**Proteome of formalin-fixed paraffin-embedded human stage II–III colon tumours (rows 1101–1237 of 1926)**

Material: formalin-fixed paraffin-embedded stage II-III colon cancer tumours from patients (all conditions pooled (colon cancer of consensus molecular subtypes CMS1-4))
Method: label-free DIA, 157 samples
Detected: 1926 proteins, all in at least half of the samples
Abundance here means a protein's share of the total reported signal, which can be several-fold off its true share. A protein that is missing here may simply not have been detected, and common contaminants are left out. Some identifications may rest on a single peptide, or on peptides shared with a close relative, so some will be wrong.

{"Gene name": "DNAJB11", "Accession": "spQ9UBS4DJB11_HUMAN", "Protein": "DnaJ homolog subfamily B member 11", "Abundance (ppm)": 110, "Seen in": "115/157"}
{"Gene name": "AGO1", "Accession": "spQ9UL18AGO1_HUMAN", "Protein": "Protein argonaute-1", "Abundance (ppm)": 110, "Seen in": "110/157"}
{"Gene name": "ADD1", "Accession": "spP35611ADDA_HUMAN", "Protein": "Alpha-adducin", "Abundance (ppm)": 110, "Seen in": "153/157"}
{"Gene name": "ATP6V1B2", "Accession": "spP21281VATB2_HUMAN", "Protein": "V-type proton ATPase subunit B, brain isoform", "Abundance (ppm)": 110, "Seen in": "153/157"}
{"Gene name": "G3BP2", "Accession": "spQ9UN86G3BP2_HUMAN", "Protein": "Ras GTPase-activating protein-binding protein 2", "Abundance (ppm)": 110, "Seen in": "154/157"}
{"Gene name": "ZC3HAV1", "Accession": "spQ7Z2W4ZCCHV_HUMAN", "Protein": "Zinc finger CCCH-type antiviral protein 1", "Abundance (ppm)": 110, "Seen in": "138/157"}
{"Gene name": "WARS1", "Accession": "spP23381SYWC_HUMAN", "Protein": "Tryptophan--tRNA ligase, cytoplasmic", "Abundance (ppm)": 110, "Seen in": "155/157"}
{"Gene name": "IMPDH2", "Accession": "spP12268IMDH2_HUMAN", "Protein": "Inosine-5'-monophosphate dehydrogenase 2", "Abundance (ppm)": 110, "Seen in": "130/157"}
{"Gene name": "VPS4A", "Accession": "spQ9UN37VPS4A_HUMAN", "Protein": "Vacuolar protein sorting-associated protein 4A", "Abundance (ppm)": 110, "Seen in": "112/157"}
{"Gene name": "PNN", "Accession": "spQ9H307PININ_HUMAN", "Protein": "Pinin", "Abundance (ppm)": 110, "Seen in": "150/157"}
{"Gene name": "DDX1", "Accession": "spQ92499DDX1_HUMAN", "Protein": "ATP-dependent RNA helicase DDX1", "Abundance (ppm)": 110, "Seen in": "155/157"}
{"Gene name": "KARS1", "Accession": "spQ15046SYK_HUMAN", "Protein": "Lysine--tRNA ligase", "Abundance (ppm)": 110, "Seen in": "145/157"}
{"Gene name": "SRP14", "Accession": "spP37108SRP14_HUMAN", "Protein": "Signal recognition particle 14 kDa protein", "Abundance (ppm)": 110, "Seen in": "151/157"}
{"Gene name": "CPA3", "Accession": "spP15088CBPA3_HUMAN", "Protein": "Mast cell carboxypeptidase A", "Abundance (ppm)": 110, "Seen in": "132/157"}
{"Gene name": "EIF3F", "Accession": "spO00303EIF3F_HUMAN", "Protein": "Eukaryotic translation initiation factor 3 subunit F", "Abundance (ppm)": 110, "Seen in": "152/157"}
{"Gene name": "VWF", "Accession": "spP04275VWF_HUMAN", "Protein": "von Willebrand factor", "Abundance (ppm)": 110, "Seen in": "140/157"}
{"Gene name": "UCHL3", "Accession": "spP15374UCHL3_HUMAN", "Protein": "Ubiquitin carboxyl-terminal hydrolase isozyme L3", "Abundance (ppm)": 110, "Seen in": "108/157"}
{"Gene name": "CCT2", "Accession": "spP78371TCPB_HUMAN", "Protein": "T-complex protein 1 subunit beta", "Abundance (ppm)": 110, "Seen in": "155/157"}
{"Gene name": "MRPL17", "Accession": "spQ9NRX2RM17_HUMAN", "Protein": "39S ribosomal protein L17, mitochondrial", "Abundance (ppm)": 110, "Seen in": "155/157"}
{"Gene name": "HNRNPA0", "Accession": "spQ13151ROA0_HUMAN", "Protein": "Heterogeneous nuclear ribonucleoprotein A0", "Abundance (ppm)": 110, "Seen in": "154/157"}
{"Gene name": "GATAD2A", "Accession": "spQ86YP4P66A_HUMAN", "Protein": "Transcriptional repressor p66-alpha", "Abundance (ppm)": 110, "Seen in": "149/157"}
{"Gene name": "ACTR3", "Accession": "spP61158ARP3_HUMAN", "Protein": "Actin-related protein 3", "Abundance (ppm)": 110, "Seen in": "114/157"}
{"Gene name": "ATP5F1D", "Accession": "spP30049ATPD_HUMAN", "Protein": "ATP synthase subunit delta, mitochondrial", "Abundance (ppm)": 110, "Seen in": "139/157"}
{"Gene name": "GNB2", "Accession": "spP62879GBB2_HUMAN", "Protein": "Guanine nucleotide-binding protein G(I)/G(S)/G(T) subunit beta-2", "Abundance (ppm)": 110, "Seen in": "143/157"}
{"Gene name": "NDUFS3", "Accession": "spO75489NDUS3_HUMAN", "Protein": "NADH dehydrogenase [ubiquinone] iron-sulfur protein 3, mitochondrial", "Abundance (ppm)": 110, "Seen in": "143/157"}
{"Gene name": "RPS6KA3", "Accession": "spP51812KS6A3_HUMAN", "Protein": "Ribosomal protein S6 kinase alpha-3", "Abundance (ppm)": 110, "Seen in": "124/157"}
{"Gene name": "EPN1", "Accession": "spQ9Y6I3EPN1_HUMAN", "Protein": "Epsin-1", "Abundance (ppm)": 110, "Seen in": "146/157"}
{"Gene name": "RBPMS", "Accession": "spQ93062RBPMS_HUMAN", "Protein": "RNA-binding protein with multiple splicing", "Abundance (ppm)": 110, "Seen in": "147/157"}
{"Gene name": "MAN2B1", "Accession": "spO00754MA2B1_HUMAN", "Protein": "Lysosomal alpha-mannosidase", "Abundance (ppm)": 110, "Seen in": "140/157"}
{"Gene name": "PDLIM2", "Accession": "spQ96JY6PDLI2_HUMAN", "Protein": "PDZ and LIM domain protein 2", "Abundance (ppm)": 110, "Seen in": "145/157"}
{"Gene name": "ACTR2", "Accession": "spP61160ARP2_HUMAN", "Protein": "Actin-related protein 2", "Abundance (ppm)": 110, "Seen in": "120/157"}
{"Gene name": "POLDIP3", "Accession": "spQ9BY77PDIP3_HUMAN", "Protein": "Polymerase delta-interacting protein 3", "Abundance (ppm)": 110, "Seen in": "155/157"}
{"Gene name": "SNRPB2", "Accession": "spP08579RU2B_HUMAN", "Protein": "U2 small nuclear ribonucleoprotein B''", "Abundance (ppm)": 110, "Seen in": "146/157"}
{"Gene name": "LIMA1", "Accession": "spQ9UHB6LIMA1_HUMAN", "Protein": "LIM domain and actin-binding protein 1", "Abundance (ppm)": 110, "Seen in": "154/157"}
{"Gene name": "STAB1", "Accession": "spQ9NY15STAB1_HUMAN", "Protein": "Stabilin-1", "Abundance (ppm)": 110, "Seen in": "152/157"}
{"Gene name": "CHMP4B", "Accession": "spQ9H444CHM4B_HUMAN", "Protein": "Charged multivesicular body protein 4b", "Abundance (ppm)": 110, "Seen in": "141/157"}
{"Gene name": "MCM3", "Accession": "spP25205MCM3_HUMAN", "Protein": "DNA replication licensing factor MCM3", "Abundance (ppm)": 110, "Seen in": "150/157"}
{"Gene name": "TOP1", "Accession": "spP11387TOP1_HUMAN", "Protein": "DNA topoisomerase 1", "Abundance (ppm)": 110, "Seen in": "133/157"}
{"Gene name": "SH3BP1", "Accession": "spQ9Y3L33BP1_HUMAN", "Protein": "SH3 domain-binding protein 1", "Abundance (ppm)": 110, "Seen in": "148/157"}
{"Gene name": "CFB", "Accession": "spP00751CFAB_HUMAN", "Protein": "Complement factor B", "Abundance (ppm)": 110, "Seen in": "130/157"}
{"Gene name": "ADAM10", "Accession": "spO14672ADA10_HUMAN", "Protein": "Disintegrin and metalloproteinase domain-containing protein 10", "Abundance (ppm)": 110, "Seen in": "148/157"}
{"Gene name": "LMAN1", "Accession": "spP49257LMAN1_HUMAN", "Protein": "Protein ERGIC-53", "Abundance (ppm)": 110, "Seen in": "145/157"}
{"Gene name": "TWF1", "Accession": "spQ12792TWF1_HUMAN", "Protein": "Twinfilin-1", "Abundance (ppm)": 110, "Seen in": "151/157"}
{"Gene name": "SMARCA4", "Accession": "spP51532SMCA4_HUMAN", "Protein": "Transcription activator BRG1", "Abundance (ppm)": 110, "Seen in": "139/157"}
{"Gene name": "zzY-FGCZCont00347", "Accession": "zzY-FGCZCont00347", "Protein": "P01966 SWISS-PROT:P01966 (Bos taurus) Hemoglobin subunit alpha", "Abundance (ppm)": 110, "Seen in": "102/157"}
{"Gene name": "MAP7", "Accession": "spQ14244MAP7_HUMAN", "Protein": "Ensconsin", "Abundance (ppm)": 110, "Seen in": "136/157"}
{"Gene name": "LSP1", "Accession": "spP33241LSP1_HUMAN", "Protein": "Lymphocyte-specific protein 1", "Abundance (ppm)": 110, "Seen in": "155/157"}
{"Gene name": "PSMA2", "Accession": "spP25787PSA2_HUMAN", "Protein": "Proteasome subunit alpha type-2", "Abundance (ppm)": 100, "Seen in": "140/157"}
{"Gene name": "PGM1", "Accession": "spP36871PGM1_HUMAN", "Protein": "Phosphoglucomutase-1", "Abundance (ppm)": 100, "Seen in": "142/157"}
{"Gene name": "LSR", "Accession": "spQ86X29LSR_HUMAN", "Protein": "Lipolysis-stimulated lipoprotein receptor", "Abundance (ppm)": 100, "Seen in": "131/157"}
{"Gene name": "PPM1F", "Accession": "spP49593PPM1F_HUMAN", "Protein": "Protein phosphatase 1F", "Abundance (ppm)": 100, "Seen in": "146/157"}
{"Gene name": "G6PD", "Accession": "spP11413G6PD_HUMAN", "Protein": "Glucose-6-phosphate 1-dehydrogenase", "Abundance (ppm)": 100, "Seen in": "118/157"}
{"Gene name": "SMU1", "Accession": "spQ2TAY7SMU1_HUMAN", "Protein": "WD40 repeat-containing protein SMU1", "Abundance (ppm)": 100, "Seen in": "132/157"}
{"Gene name": "ASB15", "Accession": "spQ8WXK1ASB15_HUMAN", "Protein": "Ankyrin repeat and SOCS box protein 15", "Abundance (ppm)": 100, "Seen in": "118/157"}
{"Gene name": "ATP5ME", "Accession": "spP56385ATP5I_HUMAN", "Protein": "ATP synthase subunit e, mitochondrial", "Abundance (ppm)": 100, "Seen in": "139/157"}
{"Gene name": "DYNC1LI2", "Accession": "spO43237DC1L2_HUMAN", "Protein": "Cytoplasmic dynein 1 light intermediate chain 2", "Abundance (ppm)": 100, "Seen in": "139/157"}
{"Gene name": "PRTN3", "Accession": "spP24158PRTN3_HUMAN", "Protein": "Myeloblastin", "Abundance (ppm)": 100, "Seen in": "134/157"}
{"Gene name": "MAVS", "Accession": "spQ7Z434MAVS_HUMAN", "Protein": "Mitochondrial antiviral-signaling protein", "Abundance (ppm)": 100, "Seen in": "122/157"}
{"Gene name": "LDB3", "Accession": "spO75112LDB3_HUMAN", "Protein": "LIM domain-binding protein 3", "Abundance (ppm)": 100, "Seen in": "113/157"}
{"Gene name": "ATP2A3", "Accession": "spQ93084AT2A3_HUMAN", "Protein": "Sarcoplasmic/endoplasmic reticulum calcium ATPase 3", "Abundance (ppm)": 100, "Seen in": "136/157"}
{"Gene name": "ENAH", "Accession": "spQ8N8S7ENAH_HUMAN", "Protein": "Protein enabled homolog", "Abundance (ppm)": 100, "Seen in": "142/157"}
{"Gene name": "COQ8A", "Accession": "spQ8NI60COQ8A_HUMAN", "Protein": "Atypical kinase COQ8A, mitochondrial", "Abundance (ppm)": 100, "Seen in": "92/157"}
{"Gene name": "TNKS1BP1", "Accession": "spQ9C0C2TB182_HUMAN", "Protein": "182 kDa tankyrase-1-binding protein", "Abundance (ppm)": 100, "Seen in": "147/157"}
{"Gene name": "POF1B", "Accession": "spQ8WVV4POF1B_HUMAN", "Protein": "Protein POF1B", "Abundance (ppm)": 100, "Seen in": "110/157"}
{"Gene name": "PSMD2", "Accession": "spQ13200PSMD2_HUMAN", "Protein": "26S proteasome non-ATPase regulatory subunit 2", "Abundance (ppm)": 100, "Seen in": "149/157"}
{"Gene name": "PCMT1", "Accession": "spP22061PIMT_HUMAN", "Protein": "Protein-L-isoaspartate(D-aspartate) O-methyltransferase", "Abundance (ppm)": 100, "Seen in": "153/157"}
{"Gene name": "PPP1R1B", "Accession": "spQ9UD71PPR1B_HUMAN", "Protein": "Protein phosphatase 1 regulatory subunit 1B", "Abundance (ppm)": 100, "Seen in": "150/157"}
{"Gene name": "MNDA", "Accession": "spP41218MNDA_HUMAN", "Protein": "Myeloid cell nuclear differentiation antigen", "Abundance (ppm)": 100, "Seen in": "117/157"}
{"Gene name": "TRIP6", "Accession": "spQ15654TRIP6_HUMAN", "Protein": "Thyroid receptor-interacting protein 6", "Abundance (ppm)": 100, "Seen in": "131/157"}
{"Gene name": "CIRBP", "Accession": "spQ14011CIRBP_HUMAN", "Protein": "Cold-inducible RNA-binding protein", "Abundance (ppm)": 100, "Seen in": "152/157"}
{"Gene name": "MRPS36", "Accession": "spP82909RT36_HUMAN", "Protein": "28S ribosomal protein S36, mitochondrial", "Abundance (ppm)": 100, "Seen in": "151/157"}
{"Gene name": "PBXIP1", "Accession": "spQ96AQ6PBIP1_HUMAN", "Protein": "Pre-B-cell leukemia transcription factor-interacting protein 1", "Abundance (ppm)": 100, "Seen in": "141/157"}
{"Gene name": "SPON1", "Accession": "spQ9HCB6SPON1_HUMAN", "Protein": "Spondin-1", "Abundance (ppm)": 100, "Seen in": "134/157"}
{"Gene name": "AP2B1", "Accession": "spP63010AP2B1_HUMAN", "Protein": "AP-2 complex subunit beta", "Abundance (ppm)": 100, "Seen in": "138/157"}
{"Gene name": "HDDC3", "Accession": "spQ8N4P3MESH1_HUMAN", "Protein": "Guanosine-3',5'-bis(diphosphate) 3'-pyrophosphohydrolase MESH1", "Abundance (ppm)": 100, "Seen in": "146/157"}
{"Gene name": "F13A1", "Accession": "spP00488F13A_HUMAN", "Protein": "Coagulation factor XIII A chain", "Abundance (ppm)": 100, "Seen in": "143/157"}
{"Gene name": "SELENOM", "Accession": "spQ8WWX9SELM_HUMAN", "Protein": "Selenoprotein M", "Abundance (ppm)": 100, "Seen in": "150/157"}
{"Gene name": "C1QBP", "Accession": "spQ07021C1QBP_HUMAN", "Protein": "Complement component 1 Q subcomponent-binding protein, mitochondrial", "Abundance (ppm)": 100, "Seen in": "156/157"}
{"Gene name": "SNW1", "Accession": "spQ13573SNW1_HUMAN", "Protein": "SNW domain-containing protein 1", "Abundance (ppm)": 99, "Seen in": "152/157"}
{"Gene name": "PRDX6", "Accession": "spP30041PRDX6_HUMAN", "Protein": "Peroxiredoxin-6", "Abundance (ppm)": 99, "Seen in": "152/157"}
{"Gene name": "BLVRB", "Accession": "spP30043BLVRB_HUMAN", "Protein": "Flavin reductase (NADPH)", "Abundance (ppm)": 99, "Seen in": "137/157"}
{"Gene name": "VPS35", "Accession": "spQ96QK1VPS35_HUMAN", "Protein": "Vacuolar protein sorting-associated protein 35", "Abundance (ppm)": 99, "Seen in": "106/157"}
{"Gene name": "PPT1", "Accession": "spP50897PPT1_HUMAN", "Protein": "Palmitoyl-protein thioesterase 1", "Abundance (ppm)": 99, "Seen in": "129/157"}
{"Gene name": "MOB1A", "Accession": "spQ9H8S9MOB1A_HUMAN", "Protein": "MOB kinase activator 1A", "Abundance (ppm)": 98, "Seen in": "148/157"}
{"Gene name": "EIF3I", "Accession": "spQ13347EIF3I_HUMAN", "Protein": "Eukaryotic translation initiation factor 3 subunit I", "Abundance (ppm)": 98, "Seen in": "155/157"}
{"Gene name": "JUP", "Accession": "spP14923PLAK_HUMAN", "Protein": "Junction plakoglobin", "Abundance (ppm)": 98, "Seen in": "134/157"}
{"Gene name": "STRN", "Accession": "spO43815STRN_HUMAN", "Protein": "Striatin", "Abundance (ppm)": 98, "Seen in": "106/157"}
{"Gene name": "PQBP1", "Accession": "spO60828PQBP1_HUMAN", "Protein": "Polyglutamine-binding protein 1", "Abundance (ppm)": 97, "Seen in": "137/157"}
{"Gene name": "MRPL23", "Accession": "spQ16540RM23_HUMAN", "Protein": "39S ribosomal protein L23, mitochondrial", "Abundance (ppm)": 97, "Seen in": "152/157"}
{"Gene name": "LXN", "Accession": "spQ9BS40LXN_HUMAN", "Protein": "Latexin", "Abundance (ppm)": 96, "Seen in": "125/157"}
{"Gene name": "SH3GLB1", "Accession": "spQ9Y371SHLB1_HUMAN", "Protein": "Endophilin-B1", "Abundance (ppm)": 96, "Seen in": "136/157"}
{"Gene name": "RBM39", "Accession": "spQ14498RBM39_HUMAN", "Protein": "RNA-binding protein 39", "Abundance (ppm)": 96, "Seen in": "126/157"}
{"Gene name": "EPHX2", "Accession": "spP34913HYES_HUMAN", "Protein": "Bifunctional epoxide hydrolase 2", "Abundance (ppm)": 95, "Seen in": "106/157"}
{"Gene name": "HIBADH", "Accession": "spP319373HIDH_HUMAN", "Protein": "3-hydroxyisobutyrate dehydrogenase, mitochondrial", "Abundance (ppm)": 95, "Seen in": "130/157"}
{"Gene name": "TMX1", "Accession": "spQ9H3N1TMX1_HUMAN", "Protein": "Thioredoxin-related transmembrane protein 1", "Abundance (ppm)": 95, "Seen in": "109/157"}
{"Gene name": "VWA1", "Accession": "spQ6PCB0VWA1_HUMAN", "Protein": "von Willebrand factor A domain-containing protein 1", "Abundance (ppm)": 95, "Seen in": "157/157"}
{"Gene name": "NPEPPS", "Accession": "spP55786PSA_HUMAN", "Protein": "Puromycin-sensitive aminopeptidase", "Abundance (ppm)": 95, "Seen in": "151/157"}
{"Gene name": "AP3S1", "Accession": "spQ92572AP3S1_HUMAN", "Protein": "AP-3 complex subunit sigma-1", "Abundance (ppm)": 95, "Seen in": "134/157"}
{"Gene name": "SNAP23", "Accession": "spO00161SNP23_HUMAN", "Protein": "Synaptosomal-associated protein 23", "Abundance (ppm)": 95, "Seen in": "152/157"}
{"Gene name": "PHGDH", "Accession": "spO43175SERA_HUMAN", "Protein": "D-3-phosphoglycerate dehydrogenase", "Abundance (ppm)": 95, "Seen in": "156/157"}
{"Gene name": "GOSR1", "Accession": "spO95249GOSR1_HUMAN", "Protein": "Golgi SNAP receptor complex member 1", "Abundance (ppm)": 95, "Seen in": "130/157"}
{"Gene name": "RBM25", "Accession": "spP49756RBM25_HUMAN", "Protein": "RNA-binding protein 25", "Abundance (ppm)": 95, "Seen in": "130/157"}
{"Gene name": "HSD17B4", "Accession": "spP51659DHB4_HUMAN", "Protein": "Peroxisomal multifunctional enzyme type 2", "Abundance (ppm)": 94, "Seen in": "152/157"}
{"Gene name": "LAMA4", "Accession": "spQ16363LAMA4_HUMAN", "Protein": "Laminin subunit alpha-4", "Abundance (ppm)": 94, "Seen in": "151/157"}
{"Gene name": "ARHGAP1", "Accession": "spQ07960RHG01_HUMAN", "Protein": "Rho GTPase-activating protein 1", "Abundance (ppm)": 94, "Seen in": "145/157"}
{"Gene name": "SEPTIN11", "Accession": "spQ9NVA2SEP11_HUMAN", "Protein": "Septin-11", "Abundance (ppm)": 94, "Seen in": "151/157"}
{"Gene name": "HARS1", "Accession": "spP12081HARS1_HUMAN", "Protein": "Histidine--tRNA ligase, cytoplasmic", "Abundance (ppm)": 94, "Seen in": "133/157"}
{"Gene name": "SEC31A", "Accession": "spO94979SC31A_HUMAN", "Protein": "Protein transport protein Sec31A", "Abundance (ppm)": 94, "Seen in": "144/157"}
{"Gene name": "PNPT1", "Accession": "spQ8TCS8PNPT1_HUMAN", "Protein": "Polyribonucleotide nucleotidyltransferase 1, mitochondrial", "Abundance (ppm)": 94, "Seen in": "123/157"}
{"Gene name": "ARHGEF2", "Accession": "spQ92974ARHG2_HUMAN", "Protein": "Rho guanine nucleotide exchange factor 2", "Abundance (ppm)": 94, "Seen in": "153/157"}
{"Gene name": "NIPSNAP1", "Accession": "spQ9BPW8NIPS1_HUMAN", "Protein": "Protein NipSnap homolog 1", "Abundance (ppm)": 94, "Seen in": "131/157"}
{"Gene name": "PPM1B", "Accession": "spO75688PPM1B_HUMAN", "Protein": "Protein phosphatase 1B", "Abundance (ppm)": 93, "Seen in": "120/157"}
{"Gene name": "CHD4", "Accession": "spQ14839CHD4_HUMAN", "Protein": "Chromodomain-helicase-DNA-binding protein 4", "Abundance (ppm)": 93, "Seen in": "146/157"}
{"Gene name": "ATP5F1E", "Accession": "spP56381ATP5E_HUMAN", "Protein": "ATP synthase subunit epsilon, mitochondrial", "Abundance (ppm)": 93, "Seen in": "121/157"}
{"Gene name": "ACLY", "Accession": "spP53396ACLY_HUMAN", "Protein": "ATP-citrate synthase", "Abundance (ppm)": 92, "Seen in": "148/157"}
{"Gene name": "PSMD5", "Accession": "spQ16401PSMD5_HUMAN", "Protein": "26S proteasome non-ATPase regulatory subunit 5", "Abundance (ppm)": 92, "Seen in": "152/157"}
{"Gene name": "IRF2BP2", "Accession": "spQ7Z5L9I2BP2_HUMAN", "Protein": "Interferon regulatory factor 2-binding protein 2", "Abundance (ppm)": 92, "Seen in": "150/157"}
{"Gene name": "FARP1", "Accession": "spQ9Y4F1FARP1_HUMAN", "Protein": "FERM, ARHGEF and pleckstrin domain-containing protein 1", "Abundance (ppm)": 92, "Seen in": "148/157"}
{"Gene name": "GNA13", "Accession": "spQ14344GNA13_HUMAN", "Protein": "Guanine nucleotide-binding protein subunit alpha-13", "Abundance (ppm)": 92, "Seen in": "142/157"}
{"Gene name": "ATP1B3", "Accession": "spP54709AT1B3_HUMAN", "Protein": "Sodium/potassium-transporting ATPase subunit beta-3", "Abundance (ppm)": 92, "Seen in": "97/157"}
{"Gene name": "PTK7", "Accession": "spQ13308PTK7_HUMAN", "Protein": "Inactive tyrosine-protein kinase 7", "Abundance (ppm)": 92, "Seen in": "114/157"}
{"Gene name": "S100A10", "Accession": "spP60903S10AA_HUMAN", "Protein": "Protein S100-A10", "Abundance (ppm)": 92, "Seen in": "143/157"}
{"Gene name": "P4HA1", "Accession": "spP13674P4HA1_HUMAN", "Protein": "Prolyl 4-hydroxylase subunit alpha-1", "Abundance (ppm)": 91, "Seen in": "135/157"}
{"Gene name": "NCLN", "Accession": "spQ969V3NCLN_HUMAN", "Protein": "Nicalin", "Abundance (ppm)": 91, "Seen in": "142/157"}
{"Gene name": "DIABLO", "Accession": "spQ9NR28DBLOH_HUMAN", "Protein": "Diablo homolog, mitochondrial", "Abundance (ppm)": 91, "Seen in": "122/157"}
{"Gene name": "HGS", "Accession": "spO14964HGS_HUMAN", "Protein": "Hepatocyte growth factor-regulated tyrosine kinase substrate", "Abundance (ppm)": 91, "Seen in": "116/157"}
{"Gene name": "AKAP12", "Accession": "spQ02952AKA12_HUMAN", "Protein": "A-kinase anchor protein 12", "Abundance (ppm)": 91, "Seen in": "149/157"}
{"Gene name": "RNPS1", "Accession": "spQ15287RNPS1_HUMAN", "Protein": "RNA-binding protein with serine-rich domain 1", "Abundance (ppm)": 91, "Seen in": "117/157"}
{"Gene name": "SNRPE", "Accession": "spP62304RUXE_HUMAN", "Protein": "Small nuclear ribonucleoprotein E", "Abundance (ppm)": 91, "Seen in": "147/157"}
{"Gene name": "KIAA1217", "Accession": "spQ5T5P2SKT_HUMAN", "Protein": "Sickle tail protein homolog", "Abundance (ppm)": 91, "Seen in": "121/157"}
{"Gene name": "RPLP0", "Accession": "spP05388RLA0_HUMAN", "Protein": "60S acidic ribosomal protein P0", "Abundance (ppm)": 91, "Seen in": "142/157"}
{"Gene name": "ECI1", "Accession": "spP42126ECI1_HUMAN", "Protein": "Enoyl-CoA delta isomerase 1, mitochondrial", "Abundance (ppm)": 91, "Seen in": "130/157"}
{"Gene name": "EIF3CL", "Accession": "spB5ME19EIFCL_HUMAN", "Protein": "Eukaryotic translation initiation factor 3 subunit C-like protein", "Abundance (ppm)": 91, "Seen in": "150/157"}
{"Gene name": "AKR1B15", "Accession": "spC9JRZ8AK1BF_HUMAN", "Protein": "Aldo-keto reductase family 1 member B15", "Abundance (ppm)": 90, "Seen in": "126/157"}
{"Gene name": "PFN2", "Accession": "spP35080PROF2_HUMAN", "Protein": "Profilin-2", "Abundance (ppm)": 90, "Seen in": "134/157"}
{"Gene name": "MORF4L2", "Accession": "spQ15014MO4L2_HUMAN", "Protein": "Mortality factor 4-like protein 2", "Abundance (ppm)": 90, "Seen in": "98/157"}
{"Gene name": "ALAD", "Accession": "spP13716HEM2_HUMAN", "Protein": "Delta-aminolevulinic acid dehydratase", "Abundance (ppm)": 90, "Seen in": "137/157"}